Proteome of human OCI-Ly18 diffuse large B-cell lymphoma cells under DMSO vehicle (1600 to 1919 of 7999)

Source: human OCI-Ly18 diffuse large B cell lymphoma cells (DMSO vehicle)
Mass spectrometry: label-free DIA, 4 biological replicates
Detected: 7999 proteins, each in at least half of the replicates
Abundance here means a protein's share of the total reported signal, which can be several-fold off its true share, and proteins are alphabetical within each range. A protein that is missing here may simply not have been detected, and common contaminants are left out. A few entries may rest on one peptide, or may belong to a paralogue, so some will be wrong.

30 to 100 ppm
Alanyl-tRNA editing protein Aarsd1 (AARSD1); ATP-binding cassette sub-family D member 3 (ABCD3); ATP-binding cassette sub-family F member 2 (ABCF2); Palmitoyl-protein thioesterase ABHD10, mitochondrial (ABHD10); Cytoplasmic aconitate hydratase (ACO1); Acyl-coenzyme A thioesterase 13 (ACOT13); Adenosine deaminase (ADA); Acireductone dioxygenase (ADI1); GTP:AMP phosphotransferase AK3, mitochondrial (AK3); Adenylate kinase 4, mitochondrial (AK4).
A-kinase anchor protein 8 (AKAP8); Alpha-aminoadipic semialdehyde dehydrogenase (ALDH7A1); Anaphase-promoting complex subunit 7 (ANAPC7); Ankyrin repeat and KH domain-containing protein 1 (ANKHD1/ANKRD17); AP-2 complex subunit sigma (AP2S1); Adipocyte plasma membrane-associated protein (APMAP); ADP-ribosylation factor GTPase-activating protein 2 (ARFGAP2); Arginine and glutamate-rich protein 1 (ARGLU1); Rho guanine nucleotide exchange factor 18 (ARHGEF18); Rho guanine nucleotide exchange factor 7 (ARHGEF7).
PRA1 family protein 3 (ARL6IP5); Actin-related protein 2/3 complex subunit 1A (ARPC1A); Ubiquitin-like-conjugating enzyme ATG3 (ATG3); Plasma membrane calcium-transporting ATPase 1 (ATP2B1/ATP2B4/ATP2B2); ATP synthase F(0) complex subunit e, mitochondrial (ATP5ME); Aurora kinase B (AURKB); Large proline-rich protein BAG6 (BAG6); Protein BANP (BANP); Branched-chain-amino-acid aminotransferase, cytosolic (BCAT1); BRCA2 and CDKN1A-interacting protein (BCCIP).
BolA-like protein 2 (BOLA2); Lys-63-specific deubiquitinase BRCC36 (BRCC3); Calcium-binding protein 39 (CAB39); Core-binding factor subunit beta (CBFB); Coiled-coil domain-containing protein 86 (CCDC86); B-cell receptor CD22 (CD22); B-cell differentiation antigen CD72 (CD72); Cell division cycle protein 23 homolog (CDC23); Cyclin-dependent kinase 6 (CDK6); Cilia- and flagella-associated protein 20 (CFAP20).
Charged multivesicular body protein 2a (CHMP2A); Chromatin accessibility complex protein 1 (CHRAC1); CDGSH iron-sulfur domain-containing protein 1 (CISD1); ATP-dependent clpX-like chaperone, mitochondrial (CLPX); Calponin-2 (CNN2); Bifunctional coenzyme A synthase (COASY); Cochlin (COCH); Conserved oligomeric Golgi complex subunit 6 (COG6); Coatomer subunit gamma-2 (COPG2); COP9 signalosome complex subunit 5 (COPS5).
Copine-2 (CPNE2); Cleavage and polyadenylation specificity factor subunit 3 (CPSF3); Cystatin-B (CSTB); Cullin-3 (CUL3); Cullin-4A (CUL4A); Spliceosome-associated protein CWC15 homolog (CWC15); Cytochrome b5 type B (CYB5B); Small ribosomal subunit protein mS29 (DAP3); DDB1- and CUL4-associated factor 13 (DCAF13); Dephospho-CoA kinase domain-containing protein (DCAKD).
Protein DDI1 homolog 2 (DDI2); Probable ATP-dependent RNA helicase DDX27 (DDX27); Probable ATP-dependent RNA helicase DDX47 (DDX47); Probable ATP-dependent RNA helicase DDX56 (DDX56); ATP-dependent RNA helicase DHX30 (DHX30); Exosome complex exonuclease RRP44 (DIS3); Disks large homolog 1 (DLG1); DnaJ homolog subfamily B member 11 (DNAJB11); DnaJ homolog subfamily C member 11 (DNAJC11); DnaJ homolog subfamily C member 2 (DNAJC2).
Dynamin-1-like protein (DNM1L); 5-hydroxymethyl-dUMP N-hydrolase (DNPH1); Sister chromatid cohesion protein DCC1 (DSCC1); Dynein light chain Tctex-type 1 (DYNLT1); Probable rRNA-processing protein EBP2 (EBNA1BP2); Endothelin-converting enzyme 1 (ECE1); Eukaryotic translation elongation factor 1 epsilon-1 (EEF1E1); Translation initiation factor eIF2B subunit beta (EIF2B2); Zinc phosphodiesterase ELAC protein 2 (ELAC2); Emerin (EMD).
Ribosomal RNA small subunit methyltransferase NEP1 (EMG1); Endoplasmic reticulum aminopeptidase 1 (ERAP1); Endoplasmic reticulum-Golgi intermediate compartment protein 1 (ERGIC1); Endoplasmic reticulum resident protein 44 (ERP44); FAS-associated factor 2 (FAF2); Protein FAM114A2 (FAM114A2); Protein FAM50A (FAM50A); Fidgetin-like protein 1 (FIGNL1/VPS4B/VPS4A); Frataxin, mitochondrial (FXN); Gamma-aminobutyric acid receptor-associated protein (GABARAP).
GTPase-activating protein and VPS9 domain-containing protein 1 (GAPVD1); Transcriptional repressor p66-beta (GATAD2B); Elongation factor G, mitochondrial (GFM1); Gamma-glutamyl hydrolase (GGH); DNA replication complex GINS protein PSF1 (GINS1); Neuronal membrane glycoprotein M6-a (GPM6A); GRIP1-associated protein 1 (GRIPAP1); Eukaryotic peptide chain release factor GTP-binding subunit ERF3B (GSPT2); General transcription factor IIF subunit 1 (GTF2F1); G2 and S phase-expressed protein 1 (GTSE1).
Glycogenin-1 (GYG1); Haloacid dehalogenase-like hydrolase domain-containing protein 3 (HDHD3); HEAT repeat-containing protein 1 (HEATR1); Probable E3 ubiquitin-protein ligase HECTD4 (HECTD4); HLA class II histocompatibility antigen, DQ alpha 2 chain (HLA-DQA2); HLA class II histocompatibility antigen, DQ beta 1 chain (HLA-DQB1); Hydroxysteroid dehydrogenase-like protein 2 (HSDL2); Heat shock 70 kDa protein 4L (HSPA4L); Insulin-degrading enzyme (IDE); Isocitrate dehydrogenase [NAD] subunit alpha, mitochondrial (IDH3A).
Isopentenyl-diphosphate Delta-isomerase 1 (IDI1); Inosine triphosphate pyrophosphatase (ITPA); Kinesin-like protein KIF15 (KIF15); Kinesin-like protein KIF2A (KIF2A); Kinetochore-associated protein 1 (KNTC1); Protein KRI1 homolog (KRI1); RNA polymerase-associated protein LEO1 (LEO1); LIM domain and actin-binding protein 1 (LIMA1/LIMD2); Protein lin-7 homolog C (LIN7C/LIN7A); Vesicular integral-membrane protein VIP36 (LMAN2).
Leucine-rich repeat flightless-interacting protein 1 (LRRFIP1); U6 snRNA-associated Sm-like protein LSm3 (LSM3); Lanosterol synthase (LSS); Cell growth-regulating nucleolar protein (LYAR); Acyl-protein thioesterase 2 (LYPLA2); m-AAA protease-interacting protein 1, mitochondrial (MAIP1); Microtubule-associated protein 1 light chain 3 beta 2 (MAP1LC3B2/MAP1LC3B); Methyl-CpG-binding domain protein 3 (MBD3); Mini-chromosome maintenance complex-binding protein (MCMBP); LRP chaperone MESD (MESD).
Methionine aminopeptidase 1 (METAP1); Microfibrillar-associated protein 1 (MFAP1); Methylated-DNA--protein-cysteine methyltransferase (MGMT); Helicase MOV-10 (MOV10); U3 small nucleolar ribonucleoprotein protein MPP10 (MPHOSPH10); 3-mercaptopyruvate sulfurtransferase (MPST); Double-strand break repair protein MRE11 (MRE11); rRNA methyltransferase 3, mitochondrial (MRM3); Large ribosomal subunit protein uL1m (MRPL1); Large ribosomal subunit protein uL14m (MRPL14).
Large ribosomal subunit protein uL29m (MRPL47); Small ribosomal subunit protein uS11m (MRPS11); Small ribosomal subunit protein uS14m (MRPS14); Small ribosomal subunit protein uS15m (MRPS15); Small ribosomal subunit protein mS31 (MRPS31); Small ribosomal subunit protein mS34 (MRPS34); Small ribosomal subunit protein uS5m (MRPS5); Small ribosomal subunit protein uS9m (MRPS9); RNA-binding protein Musashi homolog 2 (MSI2); Metastasis-associated protein MTA1 (MTA1).
Poly(A) RNA polymerase, mitochondrial (MTPAP); MYG1 exonuclease (MYG1); Myosin-14 (MYH14); Nicotinamide phosphoribosyltransferase (NAMPT); Nuclear cap-binding protein subunit 3 (NCBP3); NADH dehydrogenase [ubiquinone] 1 alpha subcomplex subunit 2 (NDUFA2); Cytochrome c oxidase subunit NDUFA4 (NDUFA4); NADH dehydrogenase [ubiquinone] 1 alpha subcomplex subunit 8 (NDUFA8); NADH dehydrogenase [ubiquinone] 1 alpha subcomplex subunit 9, mitochondrial (NDUFA9); NADH dehydrogenase [ubiquinone] 1 beta subcomplex subunit 3 (NDUFB3).
NADH dehydrogenase [ubiquinone] 1 beta subcomplex subunit 4 (NDUFB4); NADH dehydrogenase [ubiquinone] 1 subunit C2 (NDUFC2); Protein NipSnap homolog 1 (NIPSNAP1); Protein NipSnap homolog 3A (NIPSNAP3A); Deaminated glutathione amidase (NIT1); Nucleolar complex protein 3 homolog (NOC3L); H/ACA ribonucleoprotein complex subunit 3 (NOP10); Sterol-4-alpha-carboxylate 3-dehydrogenase, decarboxylating (NSDHL); Cytosolic purine 5'-nucleotidase (NT5C2); NudC domain-containing protein 1 (NUDCD1).
FMR1-interacting protein NUFIP2 (NUFIP2); Nucleoredoxin (NXN); Ornithine aminotransferase, mitochondrial (OAT); OCIA domain-containing protein 1 (OCIAD1); 2-oxoglutarate dehydrogenase complex component E1 (OGDH/OGDHL); Poly(A)-specific ribonuclease PARN (PARN); Protein PBDC1 (PBDC1); Lymphokine-activated killer T-cell-originated protein kinase (PBK); Ethanolamine-phosphate cytidylyltransferase (PCYT2); Programmed cell death protein 6 (PDCD6).
Proline-, glutamic acid- and leucine-rich protein 1 (PELP1); Xaa-Pro dipeptidase (PEPD); Glycerol-3-phosphate phosphatase (PGP); Phospholipase A-2-activating protein (PLAA); Phosphomannomutase 2 (PMM2); RNA-binding protein PNO1 (PNO1); Pyridoxine-5'-phosphate oxidase (PNPO); DNA polymerase alpha subunit B (POLA2); DNA-directed RNA polymerases I and III subunit RPAC1 (POLR1C); DNA-directed RNA polymerase II subunit RPB1 (POLR2A).
DNA-directed RNA polymerase II subunit RPB3 (POLR2C); DNA-directed RNA polymerases I, II, and III subunit RPABC2 (POLR2F); Peptidyl-prolyl cis-trans isomerase H (PPIH); Protein phosphatase 1 regulatory subunit 12A (PPP1R12A); Protein phosphatase 1 regulatory subunit 14B (PPP1R14B); Serine/threonine-protein phosphatase 2A 55 kDa regulatory subunit B alpha isoform (PPP2R2A); Serine/threonine-protein phosphatase 2A 56 kDa regulatory subunit delta isoform (PPP2R5D/PPP2R5C); Serine/threonine-protein phosphatase 6 regulatory subunit 3 (PPP6R3); Inactive tyrosine-protein kinase PRAG1 (PRAG1); Protein kinase C alpha type (PRKCA).
Serine/threonine-protein kinase PRP4 homolog (PRP4K); Ribose-phosphate pyrophosphokinase 2 (PRPS2); 26S proteasome non-ATPase regulatory subunit 10 (PSMD10); Phosphoserine phosphatase (PSPH); Small ribosomal subunit protein mS39 (PTCD3); Phosphatidylserine synthase 1 (PTDSS1); Protein-tyrosine kinase 2-beta (PTK2B/PTK2); Protein tyrosine phosphatase type IVA 2 (PTP4A2/PTP4A1); Peptidyl-tRNA hydrolase 2, mitochondrial (PTRH2); Pumilio homolog 3 (PUM3).
PX domain-containing protein kinase-like protein (PXK); Pyrroline-5-carboxylate reductase 3 (PYCR3); KH domain-containing RNA-binding protein QKI (QKI); Queuosine 5'-phosphate N-glycosylase/hydrolase (QNG1); Ras-related protein Rab-2B (RAB2B); Rab3 GTPase-activating protein catalytic subunit (RAB3GAP1); Double-strand-break repair protein rad21 homolog (RAD21); Ran-binding protein 3 (RANBP3); Rap1 GTPase-GDP dissociation stimulator 1 (RAP1GDS1); Ras-related protein Rap-2b (RAP2B/RAP2C/RAP2A).
RNA-binding protein 12 (RBM12); RNA-binding protein 26 (RBM26); RNA-binding protein 6 (RBM6); RNA 3'-terminal phosphate cyclase-like protein (RCL1); Transcription factor p65 (RELA); Replication factor C subunit 1 (RFC1); Ribonuclease H2 subunit A (RNASEH2A); RNA-binding protein RO60 (RO60); Rho-associated protein kinase 1 (ROCK1); RNA polymerase II-associated protein 3 (RPAP3).
Ribose-5-phosphate isomerase (RPIA); Ribosomal protein eS27-like (RPS27L); Ribosome-binding protein 1 (RRBP1); Ribosomal RNA processing protein 1 homolog B (RRP1B); Ras suppressor protein 1 (RSU1); Phosphatidylinositol-3-phosphatase SAC1 (SACM1L); Ribosome maturation protein SBDS (SBDS); Protein scribble homolog (SCRIB); Protein SDA1 homolog (SDAD1); Protein SEC13 homolog (SEC13).
Protein transport protein Sec23A (SEC23A); Protein transport protein Sec31A (SEC31A); Leukocyte elastase inhibitor (SERPINB1); Serpin H1 (SERPINH1); Adapter SH3BGRL (SH3BGRL); Endophilin-B1 (SH3GLB1); Sigma non-opioid intracellular receptor 1 (SIGMAR1); Superkiller complex protein 3 (SKIC3); Histone RNA hairpin-binding protein (SLBP); Neutral amino acid transporter B(0) (SLC1A5).
Mitochondrial dicarboxylate carrier (SLC25A10); Electrogenic aspartate/glutamate antiporter SLC25A13, mitochondrial (SLC25A13); STE20-like serine/threonine-protein kinase (SLK); Pre-mRNA-splicing factor SLU7 (SLU7); Survival of motor neuron-related-splicing factor 30 (SMNDC1); Synaptosomal-associated protein 23 (SNAP23); U1 small nuclear ribonucleoprotein C (SNRPC); Sorting nexin-5 (SNX5); Sorting nexin-6 (SNX6); Transcription factor Sp3 (SP3).
Signal peptidase complex subunit 2 (SPCS2); Leukosialin (SPN); Serine/arginine-rich splicing factor 4 (SRSF4); Translocon-associated protein subunit alpha (SSR1); Translocon-associated protein subunit delta (SSR4); Suppressor of tumorigenicity 14 protein (ST14); Cohesin subunit SA-1 (STAG1); Signal transducer and activator of transcription 5A (STAT5A/STAT5B); Signal transducer and activator of transcription 6 (STAT6); Double-stranded RNA-binding protein Staufen homolog 1 (STAU1/STAU2).
Serine/threonine-protein kinase 10 (STK10); Serine/threonine-protein kinase 24 (STK24/STK26/STK25); Syntaxin-4 (STX4); Succinate--CoA ligase [ADP-forming] subunit beta, mitochondrial (SUCLA2); Symplekin (SYMPK); Translational activator of cytochrome c oxidase 1 (TACO1); F-box-like/WD repeat-containing protein TBL1XR1 (TBL1XR1/TBL1X/TBL1Y); Transcription factor E2-alpha (TCF3); Very-long-chain enoyl-CoA reductase (TECR); Telomeric repeat-binding factor 2 (TERF2).
Telomeric repeat-binding factor 2-interacting protein 1 (TERF2IP); Protein THEM6 (THEM6); THO complex subunit 1 (THOC1); THO complex subunit 3 (THOC3); THO complex subunit 7 (THOC7); Mitochondrial import inner membrane translocase subunit Tim21 (TIMM21); Triokinase/FMN cyclase (TKFC); Delta(14)-sterol reductase TM7SF2 (TM7SF2); Transmembrane emp24 domain-containing protein 7 (TMED7); Transmembrane emp24 domain-containing protein 9 (TMED9).
Tripeptidyl-peptidase 1 (TPP1); E3 ubiquitin-protein ligase TRIM22 (TRIM22); tRNA (adenine(58)-N(1))-methyltransferase non-catalytic subunit TRM6 (TRMT6); Translin-associated protein X (TSNAX); Pre-rRNA-processing protein TSR1 homolog (TSR1); Alpha-taxilin (TXLNA); UDP-N-acetylhexosamine pyrophosphorylase (UAP1); Ubiquitin-associated protein 2 (UBAP2); (E3-independent) E2 ubiquitin-conjugating enzyme (UBE2O); Ubiquitin-conjugating enzyme E2 variant 1 (UBE2V1).
Ubiquitin-protein ligase E3A (UBE3A); Ubiquilin-2 (UBQLN2/UBQLN1); Putative E3 ubiquitin-protein ligase UBR7 (UBR7); Ubiquinol-cytochrome c reductase complex assembly factor 1 (UQCC1); Ubiquitin carboxyl-terminal hydrolase 39 (USP39); Vasodilator-stimulated phosphoprotein (VASP); Vezatin (VEZT); Vacuolar protein-sorting-associated protein 25 (VPS25); Vacuolar protein sorting-associated protein 4A (VPS4A); Vacuolar protein sorting-associated protein 51 homolog (VPS51).
WASH complex subunit 5 (WASHC5); WD repeat-containing protein 36 (WDR36); WD repeat-containing protein 43 (WDR43); Zinc finger CCCH domain-containing protein 13 (ZC3H13); Zinc finger CCCH domain-containing protein 14 (ZC3H14); Zinc finger CCCH domain-containing protein 18 (ZC3H18); Zinc finger matrin-type protein 2 (ZMAT2); Zinc finger protein 22 (ZNF22); Zinc finger protein 8 (ZNF8); Outer kinetochore KNL1 complex subunit ZWINT (ZWINT).